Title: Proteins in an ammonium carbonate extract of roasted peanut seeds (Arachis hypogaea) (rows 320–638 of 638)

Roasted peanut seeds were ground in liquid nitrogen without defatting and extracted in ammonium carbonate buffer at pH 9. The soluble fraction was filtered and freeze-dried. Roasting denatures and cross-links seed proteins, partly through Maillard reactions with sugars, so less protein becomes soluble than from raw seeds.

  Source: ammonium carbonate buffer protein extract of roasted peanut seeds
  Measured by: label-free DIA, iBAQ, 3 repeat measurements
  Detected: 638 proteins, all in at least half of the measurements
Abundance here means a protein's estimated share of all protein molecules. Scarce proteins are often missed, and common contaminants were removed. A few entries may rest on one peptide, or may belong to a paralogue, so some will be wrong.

Rank,Gene or accession,Protein name,Share (ppm),Found in
320,Ahy_B01g051409,EF-hand domain-containing protein,5.6,3/3
321,Ahy_B10g100989,KOW domain-containing protein,5.5,3/3
322,A0A0A6ZDR9,Serine hydroxymethyltransferase,5.4,3/3
323,STO-B,11-beta-hydroxysteroid dehydrogenase B,5.3,3/3
324,Ahy_A03g014022,Glyceraldehyde-3-phosphate dehydrogenase,5.1,2/3
325,A0A445AWF6,Uncharacterized protein,5.1,3/3
326,A0A444ZV72,Gibberellin-regulated protein,5.1,2/3
327,Ahy_A06g027072,Ribosomal protein L19,5.1,3/3
328,Ahy_B08g094358,Lipoxygenase,5,3/3
329,A0A445ABP2,Remorin C-terminal domain-containing protein,5,3/3
330,Ahy_A07g036163,Thioredoxin domain-containing protein,5,3/3
331,A0A445AW73,Dihydrolipoyl dehydrogenase,5,3/3
332,Ahy_A02g006412,Cytochrome P450,4.7,3/3
333,Ahy_A03g010486,Leucine-rich repeat-containing N-terminal plant-type domain-containing protein,4.6,3/3
334,A0A444ZZY1,Luminal-binding protein,4.6,3/3
335,A0A444Y8T2,Lipoxygenase,4.5,3/3
336,A0A444WUR2,Aconitate hydratase,4.5,3/3
337,A0A445DND4,C2 NT-type domain-containing protein,4.3,3/3
338,A0A445E5M1,Co-chaperone protein p23,4.3,3/3
339,Ahy_A04g017085,14-3-3 domain-containing protein,4.3,3/3
340,A0A444ZRB3,C2H2-type domain-containing protein,4.3,3/3
341,A0A445BCY2,Elongation factor 1-alpha,4.2,3/3
342,A0A445AIP1,Uncharacterized protein,4.1,3/3
343,Ahy_B02g060066,UspA domain-containing protein,4.1,3/3
344,E9LFE7,7S conarachin,4.1,3/3
345,Ahy_B09g099017,Agglutinin,4,3/3
346,Ahy_A06g026677,Leucine-rich repeat-containing N-terminal plant-type domain-containing protein,4,3/3
347,A0A444XVP4,Proteasome subunit alpha type,4,3/3
348,A0A444YW73,Snakin-1,4,2/3
349,A0A445A286,Glutaredoxin domain-containing protein,3.9,3/3
350,A0A445E5G6,Large ribosomal subunit protein eL22,3.9,3/3
351,Ahy_A07g034818,Dehydrin,3.8,3/3
352,A0A444XQJ9,Uncharacterized protein,3.8,2/3
353,Ahy_B04g073624,60S ribosomal protein,3.8,3/3
354,Ahy_A03g016017,VOC domain-containing protein,3.8,3/3
355,Ahy_B09g099553,glutathione dehydrogenase (ascorbate),3.8,3/3
356,A0A444ZRA0,ADF-H domain-containing protein,3.7,3/3
357,A0A444ZCB8,Peptide-methionine (R)-S-oxide reductase,3.6,3/3
358,A0A444XUA6,RanBD1 domain-containing protein,3.6,3/3
359,A0A444X124,PLAT domain-containing protein,3.4,3/3
360,Ahy_B03g067301,DUF4149 domain-containing protein,3.4,3/3
361,Ahy_A06g026816,Uncharacterized protein,3.3,2/3
362,Ahy_A07g037392,MBD domain-containing protein,3.3,3/3
363,A0A444YMB1,S-(hydroxymethyl)glutathione dehydrogenase,3.3,2/3
364,A0A445ACM7,inorganic diphosphatase,3.3,3/3
365,A0A445AZS1,malate dehydrogenase,3.3,2/3
366,Ahy_A01g001368,Cytosol aminopeptidase domain-containing protein,3.2,3/3
367,Ahy_A10g051270,Oil body-associated protein 2A,3.2,3/3
368,Ahy_B08g094338,Alcohol dehydrogenase,3.2,2/3
369,A0A444WW48,Pectin acetylesterase,3.2,2/3
370,A0A444XIF4,Cytochrome c oxidase subunit 5C,3.2,3/3
371,Ahy_A09g041768,formate--tetrahydrofolate ligase,3.2,3/3
372,Ahy_B05g078628,VOC domain-containing protein,3.1,3/3
373,A0A444ZLT5,Mesoderm development candidate 2,3.1,3/3
374,A0A444XC39,26.5 kDa heat shock protein,3.1,3/3
375,Ahy_A03g014620,Phytocyanin domain-containing protein,3.1,3/3
376,Ahy_A04g021581,Mitochondrial import inner membrane translocase subunit,3.1,3/3
377,Ahy_B01g053814,Thioredoxin domain-containing protein,3,2/3
378,A0A444XVD8,Serine protease,3,3/3
379,A0A445A779,VOC domain-containing protein,2.9,3/3
380,A0A444YN04,THO1-MOS11 C-terminal domain-containing protein,2.9,3/3
381,A0A444XM05,Proteasome subunit beta,2.9,3/3
382,A0A445AQU8,Subtilisin-like protease SBT1.7,2.9,3/3
383,A0A444XW93,SIS domain-containing protein,2.8,2/3
384,Ahy_A09g042415,CDGSH iron-sulfur domain-containing protein NEET,2.8,3/3
385,A0A444XAD6,Peptidase A1 domain-containing protein,2.7,3/3
386,A0A444YD32,SHSP domain-containing protein,2.7,3/3
387,A0A444YWY8,RanBD1 domain-containing protein,2.7,2/3
388,A0A444WZ61,Actin,2.7,3/3
389,Ahy_B03g068396,Heat shock cognate 70 kDa protein,2.7,2/3
390,A0A444ZYA1,Calnexin,2.6,3/3
391,D8KXZ8,Enoyl-ACP reductase 1-3,2.6,3/3
392,Ahy_A03g011320,H15 domain-containing protein,2.5,3/3
393,A0A445CY91,Ankyrin repeat domain-containing protein 2B,2.5,3/3
394,A0A444XSL7,Lectin,2.5,3/3
395,A0A445AZD2,RRM domain-containing protein,2.5,3/3
396,A0A445AGN3,Dipeptidylpeptidase IV N-terminal domain-containing protein,2.5,3/3
397,Ahy_A06g029944,Glutaredoxin domain-containing protein,2.5,3/3
398,A0A444Z949,Peptidyl-prolyl cis-trans isomerase,2.5,3/3
399,A0A0A6ZDX8,40S ribosomal protein S3,2.4,3/3
400,A0A444YQV6,Beta-glucosidase,2.4,3/3
401,Ahy_A07g034852,Catalase,2.4,3/3
402,Ahy_A04g019093,pyruvate decarboxylase,2.4,3/3
403,A0A444XTY9,Coiled-coil domain-containing protein,2.4,3/3
404,A0A445ANG1,FAS1 domain-containing protein,2.2,3/3
405,B4UW81,Glutathione S-transferase 2,2.1,3/3
406,Q6PSU5,Conarachin,2.1,3/3
407,Ahy_A01g003955,Proteasome subunit alpha type,2.1,3/3
408,A0A445AF94,BolA-like protein,2.1,2/3
409,A0A445APP4,SCP domain-containing protein,2.1,3/3
410,A0A444Z4W9,Dehydrogenase E1 component domain-containing protein,2.1,3/3
411,A0A444YH01,Sm domain-containing protein,2.1,3/3
412,Ahy_A08g039428,Nucleoplasmin-like domain-containing protein,2,3/3
413,A0A445BSM5,Enoyl reductase (ER) domain-containing protein,2,3/3
414,Ahy_A10g047580,Uncharacterized protein,2,3/3
415,A0A444XF00,Uncharacterized protein,2,3/3
416,A0A445AGE9,GST N-terminal domain-containing protein,2,3/3
417,Ahy_A02g009746,Uncharacterized protein,2,3/3
418,Ahy_B03g068572,Lactoylglutathione lyase,1.9,3/3
419,A0A445AY28,Uncharacterized protein,1.9,3/3
420,Ahy_Scaffold1g107081,Methylglutaconyl-CoA hydratase,1.9,3/3
421,A0A444WYN1,pyruvate decarboxylase,1.9,3/3
422,Ahy_A02g009846,Water stress and hypersensitive response domain-containing protein,1.9,3/3
423,A0A445AYD4,Endoglucanase,1.9,3/3
424,A0A444ZTE4,Stress up-regulated Nod 19 protein,1.9,3/3
425,A0A444XZU4,Bet v I/Major latex protein domain-containing protein,1.8,3/3
426,Ahy_A03g016268,Peptidyl-prolyl cis-trans isomerase,1.8,3/3
427,Ahy_B03g063526,"ATP synthase 24 kDa subunit, mitochondrial",1.8,3/3
428,A0A445E6U4,40S ribosomal protein S23,1.8,3/3
429,Ahy_B07g088744,Tubulin-specific chaperone A,1.8,3/3
430,Ahy_A02g008663,Elongation factor 1-gamma,1.8,2/3
431,A0A444XI53,ADP-ribosylation factor,1.8,3/3
432,A0A444WSQ4,SCP domain-containing protein,1.7,3/3
433,A0A445A9K8,Alpha-L-arabinofuranosidase B arabinose-binding domain-containing protein,1.7,3/3
434,A0A444YMT7,inorganic diphosphatase,1.7,3/3
435,A0A444XQ96,Basic 7S globulin,1.7,3/3
436,A0A444X967,Proteasome subunit alpha type,1.7,3/3
437,A0A445DXS1,VOC domain-containing protein,1.7,3/3
438,Ahy_B01g055796,"Pyruvate, phosphate dikinase",1.6,3/3
439,A0A444ZCU8,Uncharacterized protein,1.6,3/3
440,Ahy_A01g003961,26S proteasome regulatory subunit RPN10,1.6,3/3
441,A0A445BQG7,NAD-dependent epimerase/dehydratase domain-containing protein,1.6,2/3
442,Ahy_A09g042585,Copper transport protein,1.6,2/3
443,A0A444YFC0,GrpE protein homolog,1.5,3/3
444,A0A444ZNL5,NADP-dependent oxidoreductase domain-containing protein,1.5,3/3
445,Ahy_B08g094167,Mitochondrial ATP synthase 6 kDa subunit,1.5,2/3
446,A0A444XTJ3,40S ribosomal protein,1.5,3/3
447,HSP71.8,Heat shock protein 70 family protein,1.5,2/3
448,A0A444XCF2,Uncharacterized protein,1.5,3/3
449,A0A445AW03,Bifunctional inhibitor/plant lipid transfer protein/seed storage helical domain-containing protein,1.4,2/3
450,A0A444XRV4,Chaperone DnaJ C-terminal domain-containing protein,1.4,3/3
451,A0A444WYF6,allantoinase,1.4,3/3
452,Ahy_A04g017076,Uncharacterized protein,1.4,3/3
453,A0A445DMI3,beta-ketoacyl-[acyl-carrier-protein] synthase I,1.4,3/3
454,Ahy_A05g022320,"phosphoglucomutase (alpha-D-glucose-1,6-bisphosphate-dependent)",1.4,3/3
455,Ahy_A06g030365,Cytochrome b-c1 complex subunit 7,1.3,2/3
456,A0A445BG26,Uncharacterized protein,1.3,3/3
457,A0A444WTI2,SKP1 component dimerisation domain-containing protein,1.3,3/3
458,A0A444Y8M6,60S ribosomal protein L38,1.3,3/3
459,Ahy_B01g054960,Helicase ATP-binding domain-containing protein,1.3,3/3
460,Ahy_A07g036946,Glutathione S-transferase,1.3,2/3
461,A0A445D401,Eukaryotic translation initiation factor 3 subunit J,1.3,3/3
462,Ahy_A04g019390,Uncharacterized protein,1.3,3/3
463,Ahy_A03g017030,Poly [ADP-ribose] polymerase,1.2,3/3
464,A0A445BRK8,L-ascorbate oxidase,1.2,3/3
465,A0A444YE95,T-complex protein 1 subunit eta,1.2,2/3
466,Ahy_A03g016500,RRM domain-containing protein,1.2,3/3
467,Ahy_A07g031510,Water stress and hypersensitive response domain-containing protein,1.2,3/3
468,Ahy_A05g025123,DM2 domain-containing protein,1.2,3/3
469,Ahy_B04g069555,Cystatin domain-containing protein,1.2,3/3
470,A0A444ZWM9,Pistil-specific extensin-like protein,1.2,2/3
471,A0A444XB51,14-3-3 domain-containing protein,1.2,2/3
472,Ahy_B06g083092,Fructose-bisphosphate aldolase,1.1,2/3
473,A0A444YVU0,K Homology domain-containing protein,1.1,3/3
474,A0A444ZZL3,Sm domain-containing protein,1.1,3/3
475,Ahy_A01g004655,Proteasome subunit alpha type,1.1,3/3
476,A0A445CSF4,Peptidase A1 domain-containing protein,1.1,3/3
477,Ahy_B04g070795,C2 domain-containing protein,1.1,3/3
478,A0A444YDX9,Thioredoxin domain-containing protein,1.1,3/3
479,A0A445BDL3,PPIase cyclophilin-type domain-containing protein,1,3/3
480,A0A444ZU42,Guanosine nucleotide diphosphate dissociation inhibitor,0.98,3/3
481,A0A444ZSF6,Xyloglucan endotransglucosylase/hydrolase,0.96,3/3
482,Ahy_B06g086135,ornithine carbamoyltransferase,0.93,3/3
483,Ahy_B05g079698,"NADH dehydrogenase [ubiquinone] iron-sulfur protein 4, mitochondrial",0.92,3/3
484,A0A445BS04,Serpin domain-containing protein,0.91,2/3
485,A0A445A0D9,Xylose isomerase,0.9,3/3
486,A0A444YX87,Pyruvate kinase,0.89,3/3
487,A0A444WY00,4-hydroxy-4-methyl-2-oxoglutarate aldolase,0.88,3/3
488,Ahy_B03g068650,Poly [ADP-ribose] polymerase,0.88,3/3
489,A0A445AHC7,Uricase,0.86,2/3
490,A0A445AGB8,GST N-terminal domain-containing protein,0.85,3/3
491,A0A445BRQ6,DUF3456 domain-containing protein,0.84,2/3
492,A0A445AX76,Glutamine synthetase,0.83,3/3
493,A0A444ZYZ5,Histidine kinase/HSP90-like ATPase domain-containing protein,0.78,3/3
494,A0A445AVY5,Purple acid phosphatase,0.78,3/3
495,A0A444YN65,60S ribosomal protein L4/L1,0.78,3/3
496,Ahy_A10g047332,"6-phosphogluconate dehydrogenase, decarboxylating",0.76,3/3
497,Ahy_A05g022541,Proteasome subunit beta,0.75,3/3
498,A0A445AK01,Laccase,0.74,3/3
499,A0A445ALD8,MSP domain-containing protein,0.73,3/3
500,A0A444X4K3,Uncharacterized protein,0.72,2/3
501,Ahy_A04g019444,UspA domain-containing protein,0.71,3/3
502,A0A445BAY6,Thioredoxin domain-containing protein,0.7,2/3
503,A0A445AH09,HMA domain-containing protein,0.69,3/3
504,A0A444XVJ7,Vacuolar-sorting receptor,0.67,3/3
505,A0A444ZK21,Ferritin,0.65,3/3
506,A0A444Z882,UDP-glucose 4-epimerase,0.65,2/3
507,A0A444Z0T8,Uncharacterized protein,0.64,3/3
508,A0A444WYA2,Clathrin light chain,0.64,3/3
509,A0A445BSY9,N-acetyltransferase domain-containing protein,0.62,3/3
510,Ahy_B09g097539,22.0 kDa class IV heat shock protein,0.62,3/3
511,A0A444XSR2,Chorismate synthase,0.59,2/3
512,Ahy_A06g027370,60S ribosomal protein,0.59,3/3
513,A0A0R4UXQ1,acetyl-CoA C-acyltransferase,0.58,3/3
514,Ahy_B01g055626,Fumarylacetoacetase-like C-terminal domain-containing protein,0.57,3/3
515,A0A445AVK1,NADP-dependent glyceraldehyde-3-phosphate dehydrogenase,0.56,3/3
516,A0A444YMZ4,Serine/arginine-rich splicing factor,0.54,3/3
517,atp1,ATP synthase subunit alpha,0.54,3/3
518,A0A444XVW9,Acireductone dioxygenase,0.53,3/3
519,A0A444XDI9,Tr-type G domain-containing protein,0.53,3/3
520,Ahy_B09g095430,Kunitz-type trypsin inhibitor,0.53,2/3
521,A0A445AUN1,RNA helicase,0.52,3/3
522,A0A445BPG2,OCEL domain-containing protein,0.52,3/3
523,A0A444XB67,Tubulin alpha chain,0.51,2/3
524,A0A444Y1J4,ATP synthase subunit O,0.49,3/3
525,Ahy_A04g017818,Hyaluronan/mRNA-binding protein domain-containing protein,0.48,3/3
526,A0A444XW92,DNA mismatch repair protein,0.47,3/3
527,A0A445C2E8,Cell division cycle protein 48,0.47,3/3
528,A0A444WR07,UBX domain-containing protein,0.46,3/3
529,Ahy_A07g035935,Succinate-semialdehyde dehydrogenase,0.46,3/3
530,A0A444XTA9,Co-chaperone protein p23,0.46,2/3
531,A0A445E4X3,RuBisCO large subunit-binding protein subunit alpha,0.46,3/3
532,A0A445A6V9,Nucleoplasmin-like domain-containing protein,0.45,3/3
533,A0A445A5S9,SUI1 domain-containing protein,0.44,2/3
534,A0A445A1Z8,Uncharacterized protein,0.44,3/3
535,A0A444Z123,Aldose 1-epimerase,0.44,3/3
536,A0A444XRR7,Chaperonin CPN60-2,0.43,3/3
537,A0A444Y7T3,NAD-dependent epimerase/dehydratase domain-containing protein,0.43,3/3
538,A0A444Z8W1,STI1 domain-containing protein,0.41,3/3
539,A0A445AWE7,Thiaminase-2/PQQC domain-containing protein,0.4,3/3
540,A0A444YPV6,thioredoxin-dependent peroxiredoxin,0.4,3/3
541,A0A444YA80,Uncharacterized protein,0.39,3/3
542,A0A445D4A2,Uncharacterized protein,0.39,3/3
543,A0A445A7L2,EF-hand domain-containing protein,0.39,3/3
544,A0A444X6V8,Prefoldin subunit,0.39,3/3
545,A0A445A903,RRM domain-containing protein,0.39,3/3
546,A0A444ZCI0,Glutaredoxin-dependent peroxiredoxin,0.39,3/3
547,A0A444ZD16,Inositol-1-monophosphatase,0.37,3/3
548,A0A445A4W1,Acetohydroxy-acid reductoisomerase,0.37,3/3
549,A0A445BCR6,Legume lectin domain-containing protein,0.37,2/3
550,A0A444X7E6,phosphopyruvate hydratase,0.36,3/3
551,A0A444YZC7,RRM domain-containing protein,0.35,3/3
552,A0A445AZA7,Clp R domain-containing protein,0.34,3/3
553,A0A444WXQ4,Heat shock 70 kDa protein,0.34,3/3
554,Ahy_B03g066681,Seed biotin-containing protein SBP65,0.34,2/3
555,A0A444WZC7,Thionin-like protein,0.33,2/3
556,A0A444YXE1,Heat shock protein 90,0.31,3/3
557,A0A444Y5T5,glucose-6-phosphate dehydrogenase (NADP(+)),0.31,3/3
558,A0A445E6W9,transketolase,0.31,2/3
559,A0A444Y6W4,aconitate hydratase,0.3,3/3
560,Ahy_B04g073064,DOG1 domain-containing protein,0.29,3/3
561,A0A444X0B2,T-complex protein 1 subunit epsilon,0.29,2/3
562,ACAT,acetyl-CoA C-acetyltransferase,0.29,3/3
563,A0A444YK12,Lysosomal beta A mannosidase,0.28,3/3
564,A0A444YZK1,Phosphotransferase,0.28,3/3
565,A0A445AKT4,Ferritin,0.27,3/3
566,A0A444XZC8,Peptidase A1 domain-containing protein,0.27,3/3
567,Ahy_B01g053858,STI1 domain-containing protein,0.27,3/3
568,Ahy_A04g017250,SWIM-type domain-containing protein,0.26,3/3
569,Ahy_A09g043915,W2 domain-containing protein,0.26,3/3
570,A0A444XDH8,Lipoxygenase,0.25,3/3
571,Ahy_A06g026521,Peptidase A1 domain-containing protein,0.24,3/3
572,A0A444YES3,4-hydroxyphenylpyruvate dioxygenase,0.24,3/3
573,A0A444X314,Semialdehyde dehydrogenase NAD-binding domain-containing protein,0.24,3/3
574,A0A444YI88,methenyltetrahydrofolate cyclohydrolase,0.22,2/3
575,A0A444XD96,Chaperonin CPN60-like 2,0.22,3/3
576,A0A444XW61,Tubulin beta chain,0.22,2/3
577,A0A445EX67,Uncharacterized protein,0.22,3/3
578,Ahy_B05g075290,H15 domain-containing protein,0.22,3/3
579,Ahy_A01g000702,Inositol-1-monophosphatase,0.22,2/3
580,A0A444YVZ1,Uncharacterized protein,0.22,2/3
581,A0A444YYY7,GHMP kinase N-terminal domain-containing protein,0.21,3/3
582,A0A445AM45,Uncharacterized protein,0.21,3/3
583,Ahy_A09g044323,Cysteine synthase,0.2,3/3
584,Ahy_B05g079241,Serine protease,0.2,2/3
585,Ahy_B04g069871,Obg-like ATPase 1,0.18,3/3
586,A0A444YNV1,Triosephosphate isomerase,0.18,2/3
587,Ahy_A04g017088,T-complex protein 1 subunit zeta,0.17,3/3
588,A0A444X7X0,Alpha-mannosidase,0.16,3/3
589,A0A445DXU4,Malic enzyme,0.16,2/3
590,A0A444WS13,"Succinate dehydrogenase [ubiquinone] flavoprotein subunit, mitochondrial",0.16,2/3
591,Ahy_B10g106352,Glycine-rich protein,0.16,3/3
592,A0A444X199,Proteasome subunit beta,0.16,3/3
593,A0A445AUP0,cytokinin dehydrogenase,0.15,3/3
594,A0A444YKF2,Cupin type-2 domain-containing protein,0.15,2/3
595,Ahy_B03g062042,"3'(2'),5'-bisphosphate nucleotidase",0.14,3/3
596,A0A445ACW6,phosphoenolpyruvate carboxylase,0.13,2/3
597,A0A445E311,NADP-dependent oxidoreductase domain-containing protein,0.13,2/3
598,Ahy_B05g079077,Aminomethyltransferase folate-binding domain-containing protein,0.13,2/3
599,A0A444X3L0,Clathrin heavy chain,0.13,3/3
600,A0A444Y3L6,phosphoenolpyruvate carboxylase,0.13,2/3
601,A0A444XDS1,40S ribosomal protein S6,0.12,3/3
602,A0A444Y8S4,Beta-galactosidase,0.12,2/3
603,A0A445AWI7,Dihydrolipoyl dehydrogenase,0.12,3/3
604,A0A444X8G9,"Alpha-1,4 glucan phosphorylase",0.11,2/3
605,A0A444Y3L2,Translocon Sec61/SecY plug domain-containing protein,0.1,2/3
606,A0A444ZCG7,Ras-related protein,0.1,2/3
607,A0A444XV97,Fructose-bisphosphate aldolase,0.099,3/3
608,Ahy_B03g061963,Transmembrane 9 superfamily member,0.086,2/3
609,A0A444YMG7,Heat shock cognate 70 kDa protein,0.075,2/3
610,A0A444ZUD7,26S proteasome non-ATPase regulatory subunit 1 homolog,0.071,2/3
611,A0A444YY34,Damage-control phosphatase ARMT1-like metal-binding domain-containing protein,0.07,3/3
612,Ahy_B04g072467,Knottin scorpion toxin-like domain-containing protein,0.07,2/3
613,Ahy_B09g099949,66 kDa stress protein,0.066,3/3
614,A0A444ZCI8,ATP-dependent (S)-NAD(P)H-hydrate dehydratase,0.059,2/3
615,A0A445B2S1,UDP-arabinopyranose mutase,0.059,2/3
616,A0A444ZVC6,Nucleolar protein 10,0.057,2/3
617,Ahy_B06g081995,Eukaryotic translation initiation factor 3 subunit A,0.053,3/3
618,A0A444ZJY6,Uncharacterized protein,0.052,3/3
619,A0A444ZRR0,DYW domain-containing protein,0.049,2/3
620,CYC,Peptidyl-prolyl cis-trans isomerase,0.046,3/3
621,Ahy_A05g021784,SHSP domain-containing protein,0.04,2/3
622,A0A444X4U2,Alpha-galactosidase,0.033,2/3
623,A0A445A5E1,AB hydrolase-1 domain-containing protein,0.031,2/3
624,A0A444XWI3,Alpha-mannosidase,0.027,2/3
625,A0A445BRH1,PCI domain-containing protein,0.027,2/3
626,Ahy_B04g068944,ATP synthase subunit epsilon,0.025,3/3
627,A0A444YHE9,Small ribosomal subunit protein uS10 domain-containing protein,0.022,3/3
628,A0A444YJC8,Germin-like protein,0.02,3/3
629,A0A445CXJ4,Ribosomal protein,0.014,2/3
630,A0A445ADP2,C2 domain-containing protein,0.0096,3/3
631,A0A445A9J0,Mitochondrial import inner membrane translocase subunit,0.0073,3/3
632,A0A444Y8R8,fructokinase,0.0051,3/3
633,A0A445CHA5,Prefoldin subunit 2,0.0044,3/3
634,A0A444Y958,TauD/TfdA-like domain-containing protein,0.004,3/3
635,A0A445BLW6,CP12 domain-containing protein,0.0028,3/3
636,A0A445E6K4,Small ribosomal subunit protein uS15 N-terminal domain-containing protein,0.0021,2/3
637,A0A444XC06,DNA/RNA-binding protein Alba-like domain-containing protein,0.00088,3/3
638,A0A444WUB0,60S ribosomal protein L37a,0.00015,3/3